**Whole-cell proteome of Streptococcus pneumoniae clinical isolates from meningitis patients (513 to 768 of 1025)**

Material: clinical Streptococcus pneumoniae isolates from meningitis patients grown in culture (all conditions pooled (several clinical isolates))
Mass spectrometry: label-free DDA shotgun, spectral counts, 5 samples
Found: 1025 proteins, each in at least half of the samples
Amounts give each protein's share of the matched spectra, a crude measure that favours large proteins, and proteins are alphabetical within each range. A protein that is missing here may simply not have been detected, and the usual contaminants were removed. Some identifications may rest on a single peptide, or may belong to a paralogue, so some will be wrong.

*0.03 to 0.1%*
Symbol,Protein
accB,Biotin carboxyl carrier protein of acetyl-CoA carboxylase
agaS,Sugar isomerase domain protein AgaS
argR,Arginine repressor
aroD,3-dehydroquinate dehydratase
atpC,ATP synthase epsilon chain
cca,CCA-adding enzyme
cinA,Putative competence-damage inducible protein
clpP,ATP-dependent Clp protease proteolytic subunit
cutC,PF03932 family protein CutC
cysM,Cysteine synthase
dapB,4-hydroxy-tetrahydrodipicolinate reductase
dhfR,Dihydrofolate reductase
dnaC,Replicative DNA helicase
dnaI,Primosomal protein DnaI
estA,Tributyrin esterase
fabZ,3-hydroxyacyl-[acyl-carrier-protein] dehydratase FabZ
ftsK,DNA translocase FtsK
glgA,Glycogen synthase
gloA,Aldoketomutase
hflX,GTPase HflX
hrcA,Heat-inducible transcription repressor HrcA
hsdM,site-specific DNA-methyltransferase (adenine-specific)
lepB,Signal peptidase I
licD2,LicD2 protein
licD3,LicD3 protein
livG,"Branched-chain amino acid ABC transporter, ATP-binding protein"
malR,HTH-type transcriptional regulator MalR
mfd,Transcription-repair-coupling factor
murB,UDP-N-acetylenolpyruvoylglucosamine reductase
murE,UDP-N-acetylmuramoyl-L-alanyl-D-glutamate--L-lysine ligase
murG,UDP-N-acetylglucosamine--N-acetylmuramyl-(pentapeptide) pyrophosphoryl-undecaprenol N-acetylglucosamine transferase
mvaD,diphosphomevalonate decarboxylase
nanE2,Putative N-acetylmannosamine-6-phosphate 2-epimerase 2
nusB,Transcription antitermination protein NusB
pbp1B,Penicillin-binding protein 1B
phnA,Protein YjdM
prmA,Ribosomal protein L11 methyltransferase
proA,Gamma-glutamyl phosphate reductase
pyn,Pyrimidine-nucleoside phosphorylase
queA,S-adenosylmethionine:tRNA ribosyltransferase-isomerase
recN,DNA repair protein RecN
regR,Sugar binding transcriptional regulator RegR
rexA,Exonuclease/helicase subunit RexA
rimM,Ribosome maturation factor RimM
rnhC,Ribonuclease HIII
rnpA,Ribonuclease P protein component
rpiA,Ribose-5-phosphate isomerase A
rpmA,Large ribosomal subunit protein bL27
rpmB,Large ribosomal subunit protein bL28
rpmJ,Large ribosomal subunit protein bL36
rpoE,Probable DNA-directed RNA polymerase subunit delta
rsfS,Ribosomal silencing factor RsfS
rsmB,16S rRNA (cytosine(967)-C(5))-methyltransferase
rsmG,Ribosomal RNA small subunit methyltransferase G
ruvB,Holliday junction branch migration complex subunit RuvB
scrK,Fructokinase
secY,Protein translocase subunit SecY
speE,Polyamine aminopropyltransferase
SP_0021,dUTP diphosphatase
SP_0061,"PTS system, IIB component"
SP_0098,DUF4097 domain-containing protein
SP_0111,"Amino acid ABC transporter, ATP-binding protein"
SP_0184,Uncharacterized protein
SP_0191,SP-0191-like C-terminal domain-containing protein
SP_0286,Cof family protein
SP_0312,"Glycosyl hydrolase, family 31"
SP_0387,DNA-binding response regulator
SP_0501,"Transcriptional regulator, MerR family"
SP_0520,Uncharacterized protein
SP_0522,"ABC transporter, ATP-binding protein"
SP_0564,Helicase
SP_0675,"Oxidoreductase, short chain dehydrogenase/reductase family"
SP_0676,Transcriptional regulator
SP_0754,Acetoin utilization protein AcuB
SP_0786,"ABC transporter, ATP-binding protein"
SP_0841,Methyltransferase small domain-containing protein
SP_0922,Carbon-nitrogen hydrolase family protein
SP_0946,S1 motif domain-containing protein
SP_0948,PhoH-like protein
SP_0985,Cys-tRNA(Pro)/Cys-tRNA(Cys) deacylase
SP_0989,MutT/nudix family protein
SP_0993,Exonuclease
SP_1025,Nucleoid-associated bacterial family protein
SP_1029,Uncharacterized RNA methyltransferase SP_1029
SP_1089,"Glutamine amidotransferase, class I"
SP_1093,Cysteine desulfurase
SP_1110,Riboflavin biosynthesis protein
SP_1162,"Acetoin dehydrogenase complex, E2 component, dihydrolipoamide acetyltransferase"
SP_1163,"Acetoin dehydrogenase, E1 component, beta subunit"
SP_1213,Conserved domain protein
SP_1230,DNA/pantothenate metabolism flavoprotein C-terminal domain-containing protein
SP_1245,Cof family protein
SP_1280,Uncharacterized protein
SP_1290,HD domain-containing protein
SP_1298,DHH subfamily 1 protein
SP_1356,Amidohydrolase family protein
SP_1365,"Glycosyl transferase, family 2"
SP_1368,Regulatory protein MsrR
SP_1410,Exported hydrophilic protein
SP_1411,Uncharacterized protein
SP_1451,Cof family protein
SP_1460,"Amino acid ABC transporter, ATP-binding protein"
SP_1462,ArsC family protein
SP_1471,Oxidoreductase
SP_1473,UPF0291 protein SP_1473
SP_1482,"Oxidoreductase, Gfo/Idh/MocA family"
SP_1483,"ATP-dependent RNA helicase, DEAD/DEAH box family"
SP_1531,CsbD-like domain-containing protein
SP_1550,Glutathione S-transferase family protein
SP_1557,DegV domain-containing protein SP_1557
SP_1560,Lipoprotein
SP_1563,Ferredoxin--NADP reductase
SP_1565,Putative gluconeogenesis factor
SP_1575,DnaB/C C-terminal domain-containing protein
SP_1578,Methyltransferase
SP_1624,Acyltransferase family protein
SP_1674,Phosphosugar-binding transcriptional regulator
SP_1717,"ABC transporter, ATP-binding protein"
SP_1746,bis(5'-nucleosyl)-tetraphosphatase (symmetrical)
SP_1802,Alkaline shock response membrane anchor protein AmaP
SP_1838,Glycosyl transferase
SP_1863,"Transcriptional regulator, MarR family"
SP_1882,UPF0154 protein SP_1882
SP_1943,"Acetyltransferase, GNAT family"
SP_1944,tRNA threonylcarbamoyladenosine biosynthesis protein TsaE
SP_1973,SpoU rRNA Methylase family protein
SP_2073,"ABC transporter, ATP-binding/permease protein"
SP_2193,Response regulator RR06
tarJ,Ribulose-5-phosphate reductase
thyA,Thymidylate synthase
tmk,Thymidylate kinase
trmB,tRNA (guanine-N(7)-)-methyltransferase
trpB,Tryptophan synthase beta chain
walR,Transcriptional regulatory protein WalR

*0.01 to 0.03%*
Gene name,Description
aguA,Putative agmatine deiminase
amiD,Oligopeptide transport system permease protein AmiD
cad,Lysine decarboxylase
comE,Response regulator ComE
cpoA,Glycosyl transferase CpoA
cps4A,Capsular polysaccharide biosynthesis protein Cps4A
ctsR,Transcriptional regulator CtsR
dapA,4-hydroxy-tetrahydrodipicolinate synthase
divIB,Cell division protein DivIB
dltC,D-alanyl carrier protein
dnaE,DNA polymerase III subunit alpha
endA,DNA-entry nuclease
fibB,Aminoacyltransferase FemA
galT2,Galactose-1-phosphate uridylyltransferase 2
gatD,Lipid II isoglutaminyl synthase (glutamine-hydrolyzing) subunit GatD
gldA,Glycerol dehydrogenase
holA,DNA polymerase III subunit delta
ilvA,L-threonine dehydratase
infA,Translation initiation factor IF-1
khpA,RNA-binding protein KhpA
lacC,Tagatose-6-phosphate kinase
lacG2,6-phospho-beta-galactosidase 2
livF,"Branched-chain amino acid ABC transporter, ATP-binding protein"
mscL,Large-conductance mechanosensitive channel
murI,Glutamate racemase
mvaK1,Mevalonate kinase
nrdH,Glutaredoxin-like protein NrdH
nrdR,Transcriptional repressor NrdR
pcpA,Choline binding protein PcpA
pcsB,Peptidoglycan hydrolase PcsB
potA,Spermidine/putrescine import ATP-binding protein PotA
pyrC,Dihydroorotase
pyrDB,"Dihydroorotate dehydrogenase B (NAD(+)), catalytic subunit"
recD2,ATP-dependent RecD2 DNA helicase
ribAB,Riboflavin biosynthesis protein RibBA
rimP,Ribosome maturation factor RimP
rnc,Ribonuclease 3
rpmF,Large ribosomal subunit protein bL32
rpmG3,Large ribosomal subunit protein bL33C
rpmI,Large ribosomal subunit protein bL35
rpsN,Small ribosomal subunit protein uS14
rpsT,Small ribosomal subunit protein bS20
ruvA,Holliday junction branch migration complex subunit RuvA
SP_0024,carbonic anhydrase
SP_0062,"PTS system, IIC component"
SP_0156,DNA-binding response regulator
SP_0182,MccC family protein
SP_0189,Transcriptional regulator Spx
SP_0238,UPF0237 protein SP_0238
SP_0240,Phosphoglycerate mutase family protein
SP_0251,Formate acetyltransferase
SP_0265,"Glycosyl hydrolase, family 1"
SP_0376,DNA-binding response regulator
SP_0404,Uncharacterized protein
SP_0483,Putative ABC transporter ATP-binding protein SP_0483
SP_0554,YlxR domain-containing protein
SP_0563,Aldose 1-epimerase
SP_0590,"Acetyltransferase, GNAT family"
SP_0645,PTS system IIA component
SP_0646,"PTS system, IIB component"
SP_0647,"PTS system, IIC component"
SP_0707,"ABC transporter, ATP-binding protein"
SP_0741,Pyridine nucleotide-disulphide oxidoreductase
SP_0748,UPF0298 protein SP_0748
SP_0782,Transcriptional coactivator p15 (PC4) C-terminal domain-containing protein
SP_0864,GAF domain-containing protein
SP_0880,"Aminotransferase, class-V"
SP_0892,"Type I restriction-modification system, R subunit"
SP_0923,Cof family protein
SP_0984,Phosphoglycerate mutase family protein
SP_0990,Foldase
SP_1000,Thioredoxin family protein
SP_1094,cysteine desulfurase
SP_1164,"Acetoin dehydrogenase, E1 component, alpha subunit"
SP_1171,"Hydrolase, haloacid dehalogenase-like family"
SP_1201,Serine/threonine protein phosphatase
SP_1231,Phosphopantothenoylcysteine decarboxylase
SP_1246,Cof family protein
SP_1296,Chorismate mutase
SP_1378,Methyltransferase
SP_1446,"Transcriptional regulator, GntR family"
SP_1465,BS_ykrK family protein
SP_1491,Glycerol uptake facilitator protein
SP_1504,TPR domain protein
SP_1523,Snf2 family protein
SP_1537,General stress protein 13
SP_1558,Uncharacterized protein
SP_1604,LysM domain-containing protein
SP_1610,SAM-dependent methyltransferase
SP_1636,Rrf2 family protein
SP_1675,ROK family protein
SP_1712,Uncharacterized protein
SP_1714,"Transcriptional regulator, GntR family"
SP_1743,Methyltransferase domain-containing protein
SP_1748,CRM domain-containing protein
SP_1750,"Hydrolase, haloacid dehalogenase-like family"
SP_1781,Ribosomal RNA small subunit methyltransferase E
SP_1799,"Sugar-binding transcriptional regulator, LacI family"
SP_1810,Uncharacterized protein
SP_1855,"Alcohol dehydrogenase, zinc-containing"
SP_1879,Phosphoesterase
SP_1903,Nucleoside triphosphate/diphosphate phosphatase
SP_1911,Thioredoxin
SP_1982,Thiamine diphosphokinase
SP_1998,asparaginase
SP_2020,"Transcriptional regulator, GntR family"
SP_2045,DNA methylase adenine-specific domain-containing protein
SP_2057,Acyltransferase 3 domain-containing protein
SP_2067,glutamate--cysteine ligase
SP_2143,Glycoside hydrolase family 38 central domain-containing protein
SP_2202,PF06257 family protein
SP_2205,Cyclic-di-AMP phosphodiesterase
SP_2209,Xaa-Pro dipeptidase
SP_2223,Cytoskeleton protein RodZ-like C-terminal domain-containing protein
tehB,Tellurite resistance protein TehB
thiD,Hydroxymethylpyrimidine/phosphomethylpyrimidine kinase
thrB,Homoserine kinase
trmD,tRNA (guanine-N(1)-)-methyltransferase
trmR,tRNA 5-hydroxyuridine methyltransferase
udk,Uridine kinase
yidC1,Membrane protein insertase YidC 1
zmpB,Zinc metalloprotease ZmpB